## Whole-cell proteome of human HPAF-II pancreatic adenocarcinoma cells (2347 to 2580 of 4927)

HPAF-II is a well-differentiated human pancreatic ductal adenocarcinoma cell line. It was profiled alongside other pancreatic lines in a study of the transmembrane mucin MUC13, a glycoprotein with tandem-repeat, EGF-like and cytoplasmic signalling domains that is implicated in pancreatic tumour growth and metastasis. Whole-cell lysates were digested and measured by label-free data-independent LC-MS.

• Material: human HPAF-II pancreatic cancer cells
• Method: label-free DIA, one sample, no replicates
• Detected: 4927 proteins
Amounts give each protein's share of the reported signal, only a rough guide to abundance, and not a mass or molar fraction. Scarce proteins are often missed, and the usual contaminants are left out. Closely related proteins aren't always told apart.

Mitogen-activated protein kinase 14 (MAPK14): 26 ppm; Ceramide synthase 2 (CERS2): 26 ppm; Ubiquitin recognition factor in ER-associated degradation protein 1 (UFD1): 26 ppm; Exosome complex component RRP41 (EXOSC4): 26 ppm; Acyl-coenzyme A thioesterase 1 (ACOT1): 26 ppm; Protein FRG1 (FRG1): 26 ppm; E3 ubiquitin-protein ligase BRE1B (RNF40): 26 ppm; Vitamin K epoxide reductase complex subunit 1-like protein 1 (VKORC1L1): 26 ppm; Pyridoxine-5'-phosphate oxidase (PNPO): 26 ppm.
Golgin subfamily A member 5 (GOLGA5): 26 ppm; DNA-directed RNA polymerase I subunit RPA2 (POLR1B): 26 ppm; Ras-related GTP-binding protein C (RRAGC): 26 ppm; Oxygen-dependent coproporphyrinogen-III oxidase, mitochondrial (CPOX): 25 ppm; Protein unc-13 homolog D (UNC13D): 25 ppm; E3 ubiquitin-protein ligase TRIP12 (TRIP12): 25 ppm; Ras-related protein Rab-3B (RAB3B): 25 ppm; Trafficking protein particle complex subunit 3 (TRAPPC3): 25 ppm; FAS-associated factor 1 (FAF1): 25 ppm.
Elongator complex protein 1 (ELP1): 25 ppm; WD repeat-containing protein 46 (WDR46): 25 ppm; Small glutamine-rich tetratricopeptide repeat-containing protein alpha (SGTA): 25 ppm; GRB10-interacting GYF protein 2 (GIGYF2): 25 ppm; Transmembrane 9 superfamily member 1 (TM9SF1): 25 ppm; Growth hormone-inducible transmembrane protein (GHITM): 25 ppm; La-related protein 4B (LARP4B): 25 ppm; GRIP and coiled-coil domain-containing protein 2 (GCC2): 25 ppm; Mitofusin-2 (MFN2): 25 ppm.
Succinyl-CoA:3-ketoacid coenzyme A transferase 1, mitochondrial (OXCT1): 25 ppm; Peptidyl-prolyl cis-trans isomerase-like 1 (PPIL1): 25 ppm; SWI/SNF-related matrix-associated actin-dependent regulator of chromatin subfamily A member 4 (SMARCA4): 25 ppm; Proteasome subunit beta type-10 (PSMB10): 25 ppm; 1-acyl-sn-glycerol-3-phosphate acyltransferase beta (AGPAT2): 25 ppm; Retinol dehydrogenase 14 (RDH14): 25 ppm; Dynein light chain roadblock-type 1 (DYNLRB1): 25 ppm; Exocyst complex component 2 (EXOC2): 25 ppm; Protein YIF1A (YIF1A): 25 ppm.
Zinc finger protein ZPR1 (ZPR1): 25 ppm; Protein kinase C delta type (PRKCD): 25 ppm; NudC domain-containing protein 2 (NUDCD2): 25 ppm; Large ribosomal subunit protein mL45 (MRPL45): 25 ppm; RAC-alpha serine/threonine-protein kinase (AKT1): 25 ppm; Heat shock protein beta-8 (HSPB8): 25 ppm; Ubiquitin-like modifier-activating enzyme 5 (UBA5): 25 ppm; Podocalyxin (PODXL): 25 ppm; DNA-directed RNA polymerase I subunit RPA1 (POLR1A): 25 ppm.
Hydroxymethylglutaryl-CoA synthase, cytoplasmic (HMGCS1): 25 ppm; Syntenin-2 (SDCBP2): 25 ppm; NEDD8-activating enzyme E1 catalytic subunit (UBA3): 25 ppm; Chitobiosyldiphosphodolichol beta-mannosyltransferase (ALG1): 25 ppm; Heterogeneous nuclear ribonucleoprotein L-like (HNRNPLL): 25 ppm; Ubiquitin-conjugating enzyme E2 variant 1 (UBE2V1): 25 ppm; EARP and GARP complex-interacting protein 1 (EIPR1): 25 ppm; NADH dehydrogenase [ubiquinone] iron-sulfur protein 4, mitochondrial (NDUFS4): 24 ppm; THO complex subunit 6 (THOC6): 24 ppm.
Large ribosomal subunit protein uL16m (MRPL16): 24 ppm; Microfibrillar-associated protein 1 (MFAP1): 24 ppm; Rho GTPase-activating protein 5 (ARHGAP5): 24 ppm; STAM-binding protein (STAMBP): 24 ppm; Protein LRATD2 (LRATD2): 24 ppm; RNA polymerase II subunit A C-terminal domain phosphatase (CTDP1): 24 ppm; Metaxin-1 (MTX1): 24 ppm; Golgi-specific brefeldin A-resistance guanine nucleotide exchange factor 1 (GBF1): 24 ppm; Ubiquitin-like protein 4A (UBL4A): 24 ppm.
Ribonuclease P protein subunit p30 (RPP30): 24 ppm; Golgi to ER traffic protein 4 homolog (GET4): 24 ppm; V-type proton ATPase subunit d 1 (ATP6V0D1): 24 ppm; Interferon-induced protein with tetratricopeptide repeats 2 (IFIT2): 24 ppm; Tyrosine-protein kinase CSK (CSK): 24 ppm; Y-box-binding protein 3 (YBX3): 24 ppm; Prostaglandin reductase 1 (PTGR1): 24 ppm; Cystatin-C (CST3): 24 ppm; Tetratricopeptide repeat protein 1 (TTC1): 24 ppm.
ATP synthase F(0) complex subunit k, mitochondrial (ATP5MK): 24 ppm; Methylthioribose-1-phosphate isomerase (MRI1): 24 ppm; Lysophosphatidylcholine acyltransferase 2 (LPCAT2): 24 ppm; Exosome complex component RRP45 (EXOSC9): 24 ppm; Mortality factor 4-like protein 1 (MORF4L1): 24 ppm; Steroid receptor RNA activator 1 (SRA1): 24 ppm; Transmembrane protein 70, mitochondrial (TMEM70): 24 ppm; Cleavage stimulation factor subunit 2 (CSTF2): 24 ppm; Proteasome assembly chaperone 1 (PSMG1): 24 ppm.
Unconventional myosin-Vb (MYO5B): 24 ppm; Serine/threonine-protein kinase PAK 1 (PAK1): 24 ppm; Regulator of G-protein signaling 10 (RGS10): 24 ppm; BAG family molecular chaperone regulator 2 (BAG2): 24 ppm; Serine/threonine-protein kinase MARK2 (MARK2): 24 ppm; Ras-related protein Rab-31 (RAB31): 24 ppm; L-2-hydroxyglutarate dehydrogenase, mitochondrial (L2HGDH): 24 ppm; Cysteine desulfurase (NFS1): 23 ppm; Eukaryotic translation initiation factor 4E-binding protein 1 (EIF4EBP1): 23 ppm.
Adenylosuccinate lyase (ADSL): 23 ppm; Fermitin family homolog 2 (FERMT2): 23 ppm; Diphosphomevalonate decarboxylase (MVD): 23 ppm; Probable ATP-dependent RNA helicase DDX56 (DDX56): 23 ppm; Nitric oxide synthase-interacting protein (NOSIP): 23 ppm; Pro-cathepsin H (CTSH): 23 ppm; Mannose-6-phosphate isomerase (MPI): 23 ppm; RNA-binding protein 12B (RBM12B): 23 ppm; Melanophilin (MLPH): 23 ppm.
Transport and Golgi organization protein 1 homolog (MIA3): 23 ppm; Breast cancer anti-estrogen resistance protein 3 (BCAR3): 23 ppm; Transcriptional repressor p66-alpha (GATAD2A): 23 ppm; Matrilysin (MMP7): 23 ppm; Antiviral innate immune response effector IFIT1 (IFIT1): 23 ppm; Trans-Golgi network integral membrane protein 2 (TGOLN2): 23 ppm; Arf-GAP with coiled-coil, ANK repeat and PH domain-containing protein 2 (ACAP2): 23 ppm; Transcription initiation factor IIE subunit beta (GTF2E2): 23 ppm; Protein misato homolog 1 (MSTO1): 23 ppm.
Sepiapterin reductase (SPR): 23 ppm; TSC22 domain family protein 1 (TSC22D1): 23 ppm; NADH dehydrogenase [ubiquinone] 1 alpha subcomplex subunit 5 (NDUFA5): 23 ppm; General transcription factor 3C polypeptide 5 (GTF3C5): 23 ppm; RAB11-binding protein RELCH (RELCH): 23 ppm; Ubiquitin-like modifier-activating enzyme ATG7 (ATG7): 23 ppm; Isochorismatase domain-containing protein 1 (ISOC1): 23 ppm; Inner nuclear membrane protein Man1 (LEMD3): 23 ppm; Pre-mRNA-splicing factor ATP-dependent RNA helicase DHX16 (DHX16): 23 ppm.
Ran-binding protein 3 (RANBP3): 23 ppm; Galactokinase (GALK1): 23 ppm; Golgi-resident adenosine 3',5'-bisphosphate 3'-phosphatase (BPNT2): 23 ppm; Nucleoporin Nup43 (NUP43): 23 ppm; Queuosine 5'-phosphate N-glycosylase/hydrolase (QNG1): 23 ppm; U6 snRNA-associated Sm-like protein LSm7 (LSM7): 23 ppm; CWF19-like protein 1 (CWF19L1): 23 ppm; Ergosterol biosynthetic protein 28 homolog (ERG28): 23 ppm; Lysocardiolipin acyltransferase 1 (LCLAT1): 23 ppm.
Splicing regulatory glutamine/lysine-rich protein 1 (SREK1): 23 ppm; Dynein axonemal assembly factor 5 (DNAAF5): 23 ppm; Calpain-5 (CAPN5): 23 ppm; LIM and cysteine-rich domains protein 1 (LMCD1): 23 ppm; NADH dehydrogenase [ubiquinone] 1 beta subcomplex subunit 11, mitochondrial (NDUFB11): 23 ppm; THO complex subunit 5 (THOC5): 23 ppm; AMP deaminase 2 (AMPD2): 22 ppm; Glutamate--cysteine ligase regulatory subunit (GCLM): 22 ppm; Ubiquitin-like domain-containing CTD phosphatase 1 (UBLCP1): 22 ppm.
Vacuolar protein sorting-associated protein 51 homolog (VPS51): 22 ppm; tRNA N6-adenosine threonylcarbamoyltransferase (OSGEP): 22 ppm; EH domain-binding protein 1-like protein 1 (EHBP1L1): 22 ppm; Protein HEXIM1 (HEXIM1): 22 ppm; Mitochondrial disaggregase (CLPB): 22 ppm; Mannose-1-phosphate guanylyltransferase catalytic subunit beta (GMPPB): 22 ppm; Ufm1-specific protease 2 (UFSP2): 22 ppm; Wings apart-like protein homolog (WAPL): 22 ppm; Peptidyl-prolyl cis-trans isomerase-like 4 (PPIL4): 22 ppm.
Protein FAM98B (FAM98B): 22 ppm; Small ribosomal subunit protein uS2m (MRPS2): 22 ppm; Large neutral amino acids transporter small subunit 1 (SLC7A5): 22 ppm; Iron-sulfur cluster assembly enzyme ISCU (ISCU): 22 ppm; Nucleolar protein 10 (NOL10): 22 ppm; Torsin-4A (TOR4A): 22 ppm; Sodium bicarbonate cotransporter 3 (SLC4A7): 22 ppm; Guanine nucleotide-binding protein-like 3 (GNL3): 22 ppm; Carboxymethylenebutenolidase homolog (CMBL): 22 ppm.
Nuclear receptor-binding protein (NRBP1): 22 ppm; Endoplasmic reticulum lectin 1 (ERLEC1): 22 ppm; Ribosome quality control complex subunit NEMF (NEMF): 22 ppm; PRKC apoptosis WT1 regulator protein (PAWR): 22 ppm; Inosine-5'-monophosphate dehydrogenase 1 (IMPDH1): 22 ppm; Ubiquitin conjugation factor E4 A (UBE4A): 22 ppm; COX assembly mitochondrial protein homolog (CMC1): 22 ppm; Cullin-4A (CUL4A): 22 ppm; Nibrin (NBN): 22 ppm.
AP-1 complex subunit gamma-like 2 (AP1G2): 22 ppm; Gasdermin-D (GSDMD): 22 ppm; Solute carrier family 67 member A1 (SLC67A1): 22 ppm; Protein PRRC2A (PRRC2A): 22 ppm; Protein PRRC1 (PRRC1): 22 ppm; Nucleotide triphosphate diphosphatase NUDT15 (NUDT15): 22 ppm; Charged multivesicular body protein 1b (CHMP1B): 22 ppm; Large ribosomal subunit protein mL46 (MRPL46): 22 ppm; Protein phosphatase 1A (PPM1A): 22 ppm.
Pre-B-cell leukemia transcription factor-interacting protein 1 (PBXIP1): 22 ppm; Crooked neck-like protein 1 (CRNKL1): 22 ppm; Phosphatidylinositol 4-kinase type 2-alpha (PI4K2A): 22 ppm; Nuclear transcription factor Y subunit gamma (NFYC): 22 ppm; Aladin (AAAS): 22 ppm; Heme A synthase COX15 (COX15): 22 ppm; Transmembrane protein 106B (TMEM106B): 22 ppm; Serine/threonine-protein phosphatase 4 regulatory subunit 2 (PPP4R2): 22 ppm; Synapse-associated protein 1 (SYAP1): 22 ppm.
Protein transport protein Sec23B (SEC23B): 22 ppm; Transmembrane protein 87B (TMEM87B): 22 ppm; E3 ubiquitin-protein ligase RING1 (RING1): 22 ppm; Signal recognition particle 19 kDa protein (SRP19): 22 ppm; Aldehyde dehydrogenase family 16 member A1 (ALDH16A1): 22 ppm; Protein RER1 (RER1): 21 ppm; Kinesin-like protein KIF11 (KIF11): 21 ppm; Nucleoporin NUP35 (NUP35): 21 ppm; UV excision repair protein RAD23 homolog A (RAD23A): 21 ppm.
Iron-sulfur clusters transporter ABCB7, mitochondrial (ABCB7): 21 ppm; cAMP-dependent protein kinase type I-alpha regulatory subunit (PRKAR1A): 21 ppm; Poly(A)-specific ribonuclease PARN (PARN): 21 ppm; LanC-like protein 2 (LANCL2): 21 ppm; Cysteine-rich protein 2 (CRIP2): 21 ppm; Coronin-2A (CORO2A): 21 ppm; ATP-dependent RNA helicase SUPV3L1, mitochondrial (SUPV3L1): 21 ppm; PEST proteolytic signal-containing nuclear protein (PCNP): 21 ppm; RNA-binding protein PNO1 (PNO1): 21 ppm.
Galactose mutarotase (GALM): 21 ppm; Dehydrogenase/reductase SDR family member 1 (DHRS1): 21 ppm; Dihydrofolate reductase (DHFR): 21 ppm; Ras suppressor protein 1 (RSU1): 21 ppm; Anoctamin-1 (ANO1): 21 ppm; TBC1 domain family member 13 (TBC1D13): 21 ppm; Epsin-2 (EPN2): 21 ppm; Protein OS-9 (OS9): 21 ppm; Receptor expression-enhancing protein 3 (REEP3): 21 ppm.
DnaJ homolog subfamily B member 12 (DNAJB12): 21 ppm; Enolase-phosphatase E1 (ENOPH1): 21 ppm; L-xylulose reductase (DCXR): 21 ppm; Conserved oligomeric Golgi complex subunit 7 (COG7): 21 ppm; Protein CASP (CUX1): 21 ppm; ATP synthase F(1) complex subunit epsilon, mitochondrial (ATP5F1E): 21 ppm; Bcl-2-like protein 1 (BCL2L1): 21 ppm; Guanylate kinase (GUK1): 21 ppm; Testis-expressed protein 10 (TEX10): 21 ppm.
Lipoamide acyltransferase component of branched-chain alpha-keto acid dehydrogenase complex, mitochondrial (DBT): 21 ppm; Serine/threonine-protein kinase PRP4 homolog (PRP4K): 21 ppm; Uncharacterized protein C11orf98 (C11orf98): 21 ppm; Pre-mRNA-splicing factor RBM22 (RBM22): 21 ppm; Small ribosomal subunit protein mS31 (MRPS31): 21 ppm; RNA-binding protein 15 (RBM15): 21 ppm; ATP-dependent RNA helicase DDX50 (DDX50): 21 ppm; Neuroguidin (NGDN): 21 ppm; Protein FAM98A (FAM98A): 21 ppm.
SWI/SNF-related matrix-associated actin-dependent regulator of chromatin subfamily D member 2 (SMARCD2): 21 ppm; 28S rRNA (cytosine-C(5))-methyltransferase (NSUN5): 21 ppm; 4-hydroxyphenylpyruvate dioxygenase-like protein (HPDL): 21 ppm; G-patch domain and KOW motifs-containing protein (GPKOW): 21 ppm; Protein NipSnap homolog 2 (NIPSNAP2): 21 ppm; Monofunctional C1-tetrahydrofolate synthase, mitochondrial (MTHFD1L): 21 ppm; Glycogen [starch] synthase, muscle (GYS1): 21 ppm; Lysophospholipid acyltransferase 5 (LPCAT3): 21 ppm; Cytosolic iron-sulfur assembly component 2B (CIAO2B): 21 ppm.